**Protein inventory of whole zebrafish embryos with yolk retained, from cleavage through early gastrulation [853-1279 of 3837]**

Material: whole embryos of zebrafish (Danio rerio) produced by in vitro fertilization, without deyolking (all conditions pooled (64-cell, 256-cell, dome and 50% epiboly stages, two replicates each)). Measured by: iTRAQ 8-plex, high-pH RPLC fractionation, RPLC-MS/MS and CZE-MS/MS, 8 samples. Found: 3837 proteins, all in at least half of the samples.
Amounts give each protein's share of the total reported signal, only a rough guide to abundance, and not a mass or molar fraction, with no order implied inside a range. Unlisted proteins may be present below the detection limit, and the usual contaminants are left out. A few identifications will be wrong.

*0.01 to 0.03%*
* A0A0G2KFQ1
* A0A0G2KXI9
* A0A0G2L1R2
* A0A0H2UKK7
* A0A0N4SU88
* A0A0R4IA20
* A0A0R4IA23
* A0A0R4IAB6
* A0A0R4ICI1
* A0A0R4IEV5
* A0A0R4IFK9
* A0A0R4II13
* A0A0R4IIH9
* A0A0R4IIP1
* A0A0R4ILN6
* A0A0R4INN0
* A0A0R4IPH2
* A0A0R4IYQ8
* A0A1D5NT05
* A0A286Y8T3
* A0A286Y8V9
* A0A2R8PVL6
* A0A2R8PX39
* A0A2R8QE54
* A0A2R8QG52
* A0A2R8QKU0
* A0A2R8QMB7
* A0A2R8QP95
* A0A2R8QPR3
* A0A2R8S036
* A2ATX1
* A2BEG2
* a2m3e (Si:dkey-46g23.5)
* A3KQR0
* A8E5F3
* A8E7C9
* A8WIP5
* acads (Short-chain specific acyl-CoA dehydrogenase, mitochondrial)
* acadsb (Short/branched chain specific acyl-CoA dehydrogenase, mitochondrial)
* acsf2 (Medium-chain acyl-CoA ligase ACSF2, mitochondrial)
* actr1b (Actin related protein 1, centractin)
* actr2a (Actin-related protein 2-A)
* adi1 (Acireductone dioxygenase)
* adrm1b (Proteasomal ubiquitin receptor ADRM1)
* agla (Glycogen debranching enzyme)
* akr7a3 (Aflatoxin B1 aldehyde reductase member 3)
* aldh16a1 (Aldehyde dehydrogenase 16 family, member A1)
* aldh3a2a (Aldehyde dehydrogenase)
* aldh9a1b (4-trimethylaminobutyraldehyde dehydrogenase B)
* ambp (Protein AMBP)
* anln2 (Si:dkey-30c15.10)
* anxa11a (Annexin)
* anxa4 (Annexin)
* ap2m1b/ap2m1a (AP-2 complex subunit mu-B)
* ap3d1 (AP-3 complex subunit delta-1)
* arhgdig (Rho GDP dissociation inhibitor (GDI) gamma)
* asph (Aspartate beta-hydroxylase)
* asrgl1 (Isoaspartyl peptidase/L-asparaginase)
* atg3 (Ubiquitin-like-conjugating enzyme ATG3)
* atp13a1 (Endoplasmic reticulum transmembrane helix translocase)
* atp2b1a (Calcium-transporting ATPase)
* atp6v1e1a (ATPase H+-transporting V1 subunit E1a)
* atp8b1 (Phospholipid-transporting ATPase)
* atxn2l (Ataxin 2-like)
* B0S5M0
* B0S642
* B0UYA3
* B0V0J5
* B3DKI8
* B8A4B0
* B8JMC1
* B8K0D5
* bag6 (BCL2-associated athanogene 6)
* bckdha (2-oxoisovalerate dehydrogenase subunit alpha)
* bin1b (Bridging integrator 1b)
* bmb (Protein brambleberry)
* btf3l4 (Transcription factor BTF3 homolog 4)
* bub1ba (BUB1 mitotic checkpoint serine/threonine kinase Ba)
* buc (Bucky ball)
* bzw1a (eIF5-mimic protein 2-A)
* c6.2 (C6 protein)
* ca15b (Carbonic anhydrase)
* capgb (Macrophage-capping protein)
* capzb (F-actin-capping protein subunit beta)
* carhsp1 (Calcium-regulated heat-stable protein 1)
* cast (Calpastatin)
* cax1 (Cation/H+ exchanger protein 1)
* cdc42 (Cell division control protein 42 homolog)
* cdc42l (Cell division control protein 42 homolog)
* cdc73 (Parafibromin)
* cdk1 (Cyclin-dependent kinase 1)
* cdv3 (Protein CDV3 homolog)
* chaf1b (Chromatin assembly factor 1 subunit B)
* ciao1 (Probable cytosolic iron-sulfur protein assembly protein ciao1)
* cluh (Clustered mitochondria protein homolog)
* cnot1 (CCR4-NOT transcription complex subunit 1)
* cops7a (COP9 constitutive photomorphogenic homolog subunit 7A)
* coq8a (Atypical kinase COQ8A, mitochondrial)
* cox17 (Cytochrome c oxidase copper chaperone)
* cox5ab (Cytochrome c oxidase subunit 5A, mitochondrial)
* cox7a2l (Cytochrome c oxidase subunit 7A2-like, mitochondrial)
* cratb (Carnitine O-acetyltransferase b)
* csde1 (Cold shock domain-containing protein E1)
* csrp1a (Cysteine and glycine-rich protein 1)
* cst14b.1 (Cystatin-B)
* cstf2 (Cleavage stimulation factor subunit 2 isoform X1)
* ctnnd1 (Catenin (cadherin-associated protein), delta 1)
* ctps1 (CTP synthase 1)
* ctsba (Cathepsin B)
* cul1a (Cullin-1)
* cul4b (Cullin-4B)
* cyb5a (Cytochrome b5)
* cyc (Cytochrome c)
* ddx39aa (RNA helicase)
* ddx6 (RNA helicase)
* dhdh (Trans-1,2-dihydrobenzene-1,2-diol dehydrogenase)
* dicer1 (Endoribonuclease Dicer)
* dnajc7 (DnaJ homolog subfamily C member 7)
* drg2 (Developmentally-regulated GTP-binding protein 2)
* dync1li2 (Dynein light intermediate chain)
* E7F8C0
* E7F9F1
* E7FC99
* E7FCS3
* E7FDU0
* E9QED6
* E9QG02
* ecpas (Ecm29 proteasome adaptor and scaffold)
* edf1 (Endothelial differentiation-related factor 1 homolog)
* eef1db (Elongation factor-1, delta, b)
* efhd2 (EF-hand domain family, member D2)
* eif2b3 (Translation initiation factor eIF2B subunit gamma)
* eif3ha (Eukaryotic translation initiation factor 3 subunit H-A)
* eif3ja (Eukaryotic translation initiation factor 3 subunit J-A)
* eif4a1b (RNA helicase)
* eif4enif1 (Eukaryotic translation initiation factor 4E nuclear import factor 1)
* eif5 (Eukaryotic translation initiation factor 5)
* eif6 (Eukaryotic translation initiation factor 6)
* enah (Protein enabled homolog)
* esd (S-formylglutathione hydrolase)
* F1Q6Z1
* F1Q9N0
* F1QB92
* F1QBZ6
* F1QCH7
* F1QD11
* F1QD61
* F1QDQ5
* F1QE76
* F1QFN1
* F1QJ73
* F1QK02
* F1QMB4
* F1QMC3
* F1QNH4
* F1QQQ6
* F1QQV6
* F1QRF8
* F1QSP8
* F1QSS4
* F1QSU4
* F1QTL9
* F1QVW1
* F1QWH7
* F1QX93
* F1QXK3
* F1QXP8
* F1R0T0
* F1R159
* F1R1J3
* F1R1N7
* F1R319
* F1R3T4
* F1R429
* F1R473
* F1R4C8
* F1R606
* F1R6D2
* F1R711
* F1R7M6
* F1R7S1
* F1R984
* F1RAM4
* F1RB32
* F1RE17
* F1REN8
* f2 (Prothrombin)
* F2Z4T1
* F2Z4T7
* F5H8N4
* F8W2L2
* F8W2N0
* F8W4A0
* fam49a (Family with sequence similarity 49 member A)
* fasn (Fatty acid synthase)
* fbl (rRNA 2'-O-methyltransferase fibrillarin)
* fbxo2 (F-box only protein 2)
* fkbp11 (peptidylprolyl isomerase)
* ggps1 (Geranylgeranyl pyrophosphate synthase)
* gle1 (mRNA export factor GLE1)
* glipr2l (Golgi-associated plant pathogenesis-related protein 1)
* glo1 (Lactoylglutathione lyase)
* glyctk (Glycerate kinase)
* gmfb (Glia maturation factor)
* gmps (GMP synthase [glutamine-hydrolyzing])
* gnb1 (Guanine nucleotide-binding protein G(I)/G(S)/G(T) subunit beta-1)
* golga2 (Golgin subfamily A member 2)
* golga5 (Golgin subfamily A member 5)
* got1 (Aspartate aminotransferase)
* h2ax (Histone H2AX)
* hbs1l (HBS1-like protein)
* hdac1 (Histone deacetylase 1)
* hmga1a (High mobility group protein HMG-I/HMG-Y)
* hnrnpaba (Heterogeneous nuclear ribonucleoprotein A/B)
* hnrnpl2 (Heterogeneous nuclear ribonucleoprotein L2)
* hpx (Hemopexin)
* hsd17b12b (Very-long-chain 3-oxoacyl-CoA reductase-B)
* hsd17b4 (Peroxisomal multifunctional enzyme type 2)
* ifi30 (Gamma-interferon-inducible lysosomal thiol reductase)
* impdh2 (Inosine-5'-monophosphate dehydrogenase 2)
* ist1 (IST1 homolog)
* ivns1abpb (Influenza virus NS1A-binding protein homolog B)
* kdm3b (Lysine-specific demethylase)
* lamp2 (Lysosomal membrane glycoprotein 2)
* lap3 (Cytosol aminopeptidase)
* ldhd (Probable D-lactate dehydrogenase, mitochondrial)
* llgl1 (LLGL scribble cell polarity complex component 1)
* lmnl3 (Lamin L3)
* lratb.1 (Si:ch73-132f6.5)
* ly97.3 (Cocaine-and amphetamine-regulated transcript protein-like 1)
* lypla2 (palmitoyl-protein hydrolase)
* macrod1 (ADP-ribose glycohydrolase MACROD1)
* mad1l1 (Mitotic spindle assembly checkpoint protein MAD1)
* mesd (LRP chaperone MESD)
* mia3 (Transport and Golgi organization protein 1 homolog)
* micos13 (MICOS complex subunit MIC13)
* mif (Macrophage migration inhibitory factor)
* mlec (Malectin)
* mogs (Mannosyl-oligosaccharide glucosidase)
* mrpl24 (Large ribosomal subunit protein uL24m)
* mt2/mt (Metallothionein-2)
* mtdha (Metadherin a)
* myg1 (Myg1 exonuclease)
* myl12.2 (Myosin, light chain 12, genome duplicate 2)
* myl6 (Myosin light polypeptide 6 isoform X2)
* myo6a (Unconventional myosin-VI)
* nadk2 (NAD kinase 2, mitochondrial)
* nbas (NBAS subunit of NRZ tethering complex)
* ndufa7 (NADH dehydrogenase [ubiquinone] 1 alpha subcomplex subunit 7)
* ndufb7 (NADH dehydrogenase [ubiquinone] 1 beta subcomplex subunit 7)
* ndufb8 (NADH dehydrogenase [ubiquinone] 1 beta subcomplex subunit 8, mitochondrial)
* ndufb9 (NADH dehydrogenase [ubiquinone] 1 beta subcomplex subunit 9)
* ndufs2 (NADH dehydrogenase [ubiquinone] iron-sulfur protein 2, mitochondrial)
* ndufs7 (NADH dehydrogenase [ubiquinone] iron-sulfur protein 7, mitochondrial)
* ndufs8a (NADH dehydrogenase [ubiquinone] iron-sulfur protein 8, mitochondrial)
* ndufv2 (NADH dehydrogenase [ubiquinone] flavoprotein 2, mitochondrial)
* nfs1 (Cysteine desulfurase)
* nipsnap3a (Nipsnap homolog 3A (C. elegans))
* nit2 (Omega-amidase NIT2)
* nol11 (Nucleolar protein 11-like)
* nploc4 (Nuclear protein localization protein 4 homolog)
* npm1a (Nucleophosmin)
* nup133 (Nuclear pore complex protein Nup133)
* nup153 (Nuclear pore complex protein Nup153)
* nup210 (Nuclear pore membrane glycoprotein 210)
* nup98 (Nuclear pore complex protein Nup98-Nup96)
* ociad1 (OCIA domain-containing protein 1)
* ogal (protein O-GlcNAcase)
* orc1 (Origin recognition complex subunit 1)
* otub1a (Ubiquitin thioesterase)
* p2rx4a (P2X purinoceptor 4a)
* paf1 (RNA polymerase II-associated factor 1 homolog)
* pafah1b1b (Lissencephaly-1 homolog B)
* pan2 (PAN2-PAN3 deadenylation complex catalytic subunit PAN2)
* parn (Poly(A)-specific ribonuclease PARN)
* parp1 (Poly [ADP-ribose] polymerase 1)
* pcbp2 (Pcbp2 protein)
* pdcd4a (Programmed cell death protein 4)
* pdcd5 (Programmed cell death protein 5)
* pdha1a (Pyruvate dehydrogenase E1 component subunit alpha)
* pebp1 (Phosphatidylethanolamine binding protein)
* pfn1 (Profilin)
* pgam5 (Serine/threonine-protein phosphatase PGAM5, mitochondrial)
* pgd (6-phosphogluconate dehydrogenase, decarboxylating)
* pi4k2a (Phosphatidylinositol 4-kinase type 2-alpha)
* plgrkt (Plasminogen receptor (KT))
* plpbp (Pyridoxal phosphate homeostasis protein)
* pofut1 (GDP-fucose protein O-fucosyltransferase 1)
* pola2 (DNA polymerase alpha subunit B)
* pole (DNA polymerase epsilon catalytic subunit)
* polr2a (DNA-directed RNA polymerase subunit)
* ppil1 (Peptidyl-prolyl cis-trans isomerase)
* ppm1g (Protein phosphatase 1G)
* ppp1r9alb (Neurabin-1)
* ppp2r2d (Serine/threonine-protein phosphatase 2A 55 kDa regulatory subunit B delta isoform)
* ppp3ccb (Serine/threonine-protein phosphatase)
* ppp6r3 (Protein phosphatase 6, regulatory subunit 3)
* prkar2aa (cAMP-dependent protein kinase type II-alpha regulatory subunit)
* prpf19 (Pre-mRNA-processing factor 19)
* prss59 (Serine protease 16)
* psma6a (Proteasome subunit alpha type)
* psmd4a (26S proteasome non-ATPase regulatory subunit 4)
* psmd7 (26S proteasome non-ATPase regulatory subunit 7)
* psmf1 (Proteasome inhibitor PI31 subunit)
* ptcd3 (Small ribosomal subunit protein mS39)
* pter (N-acetyltaurine hydrolase)
* ptpn23b (Protein tyrosine phosphatase, non-receptor type 23, b)
* puf60b (Poly(U)-binding-splicing factor PUF60-B)
* purba (Purine-rich element-binding protein Ba)
* pycr3 (Pyrroline-5-carboxylate reductase 3)
* Q1LVK8
* Q5RJ97
* Q5SPA3
* Q5SPJ1
* Q6DEM9
* Q6NWK1
* Q6P3J2
* Q7ZU21
* Q8AW60
* R4GEX4
* rab10 (small monomeric GTPase)
* rab11a (small monomeric GTPase)
* rab14 (Ras-related protein Rab-14)
* rab15 (Ras-related protein Rab-15)
* rab2a (RAB2A, member RAS oncogene family)
* rab5c (small monomeric GTPase)
* rad23b (UV excision repair protein RAD23)
* rangap1a (Ran GTPase-activating protein 1)
* rangap1b (Ran GTPase-activating protein 1)
* rasa1a (Ras GTPase-activating protein 1)
* rb1cc1 (RB1-inducible coiled-coil protein 1)
* rbm25b (RNA-binding motif protein 25b)
* rbp4 (Plasma retinol-binding protein II)
* rcc1 (Regulator of chromosome condensation)
* reep5 (Receptor expression-enhancing protein 5)
* rhoad/rhoac/rhoaa/… (Rho-related GTP-binding protein RhoA-D)
* rnf213a (E3 ubiquitin-protein ligase rnf213-alpha)
* rpa2 (Replication factor A protein 2)
* rpap3 (RNA polymerase II-associated protein 3)
* rpl10a (Large ribosomal subunit protein uL1)
* rpl13a (Large ribosomal subunit protein uL13)
* rpl22 (Large ribosomal subunit protein eL22)
* rpl32 (60S ribosomal protein L32)
* rpl35a (Large ribosomal subunit protein eL33)
* rpl9 (Large ribosomal subunit protein uL6)
* rplp2a (Large ribosomal subunit protein P2)
* rps15a (Small ribosomal subunit protein uS8)
* rps24 (40S ribosomal protein S24)
* rps25 (Small ribosomal subunit protein eS25)
* rtn4ip1 (NAD(P)H oxidoreductase RTN4IP1, mitochondrial)
* sart3 (Spliceosome associated factor 3, U4/U6 recycling protein)
* scp2b (Sterol carrier protein 2b)
* sdf4 (45 kDa calcium-binding protein)
* sec13 (Protein SEC13 homolog)
* sec24c (Protein transport protein Sec24C)
* seh1l (Nucleoporin SEH1)
* selenof (Selenoprotein F)
* sephs3 (Selenide, water dikinase 3)
* sepp1a (Selenoprotein Pa)
* sf3b1 (Splicing factor 3B subunit 1)
* sh3gl1a (Endophilin-A)
* shmt2 (glycine hydroxymethyltransferase)
* si:ch211-165i18.2 (Novel protein similar to vertebrate endonuclease domain containing 1 (ENDOD1))
* si:dkey-172k15.19 (Si:dkey-172k15.19)
* si:dkey-238c7.16 (Novel protein)
* si:dkey-256h2.1 (Si:dkey-256h2.1)
* si:dkey-25o16.4 (Si:dkey-25o16.4)
* siae (Sialate O-acetylesterase precursor)
* skic3 (Superkiller complex protein 3)
* slc25a3b (Solute carrier family 25 member 3)
* smarcc1a (SWI/SNF complex subunit SMARCC1 isoform X1)
* smc1al (Structural maintenance of chromosomes protein)
* snrnp200 (Activating signal cointegrator 1 complex subunit 3)
* snx30 (Sorting nexin-30)
* sod2 (Superoxide dismutase)
* srrt (Serrate RNA effector molecule homolog)
* ssrp1a (FACT complex subunit SSRP1)
* stim1a (Stromal interaction molecule 1a)
* stt3b (Dolichyl-diphosphooligosaccharide--protein glycosyltransferase subunit STT3B)
* stx12 (Syntaxin-12)
* sub1b (Activated RNA polymerase II transcriptional coactivator p15)
* suclg2 (Succinate--CoA ligase [GDP-forming] subunit beta, mitochondrial)
* sympk (Symplekin)
* tardbpa (TAR DNA-binding protein 43)
* tbcd (Tubulin-specific chaperone D)
* tcn2 (Transcobalamin II)
* timeless (Timeless circadian clock)
* timm10 (Mitochondrial import inner membrane translocase subunit Tim10)
* timm13 (Mitochondrial import inner membrane translocase subunit Tim13)
* timm21 (Mitochondrial import inner membrane translocase subunit Tim21)
* timm8b (Mitochondrial import inner membrane translocase subunit)
* tjp2a (Tight junction protein 2a (zona occludens 2))
* tln2a (Talin-2a)
* tmpoa (Thymopoietin)
* tomm22 (Mitochondrial import receptor subunit TOM22 homolog)
* top2a (DNA topoisomerase 2)
* tpd52 (Si:ch211-203l9.2)
* tradd (Tumor necrosis factor receptor type 1-associated DEATH domain protein)
* ttc9c (Tetratricopeptide repeat domain 9C)
* uacab (Uveal autoantigen with coiled-coil domains and ankyrin repeats b)
* uap1l1 (UDP-N-acetylhexosamine pyrophosphorylase-like protein 1)
* ubap2b (Ubiquitin-associated protein 2b)
* ube2kb (Ubiquitin-conjugating enzyme E2 K)
* ufd1l (Ubiquitin recognition factor in ER-associated degradation protein 1)
* uggt2 (UDP-glucose ceramide glucosyltransferase-like 1)
* upf1 (Regulator of nonsense transcripts 1)
* uqcc2 (Ubiquinol-cytochrome-c reductase complex assembly factor 2)
* uqcrfs1 (Cytochrome b-c1 complex subunit Rieske, mitochondrial)
* uqcrq (Cytochrome b-c1 complex subunit 8)
* urod (Uroporphyrinogen decarboxylase)
* uso1 (General vesicular transport factor p115)
* usp9 (ubiquitinyl hydrolase 1)
* vbp1 (Prefoldin subunit 3)
* vdac3 (Non-selective voltage-gated ion channel VDAC3)
* vps28 (Vacuolar protein sorting-associated protein 28 homolog)
* wdr12 (Ribosome biogenesis protein wdr12)
* X1WCS2
* X1WE68
* X1WE86
* xab2 (Pre-mRNA-splicing factor SYF1)
* xpnpep1 (Xaa-Pro aminopeptidase 1)
* xrcc5 (X-ray repair cross-complementing protein 5)
* xrcc6 (DNA helicase)
* ykt6 (Synaptobrevin homolog YKT6)
* zgc:110843 (Uncharacterized protein LOC541492)
* zgc:171772 (60S ribosomal protein L37a)
* zpax4 (Zona pellucida protein AX 4)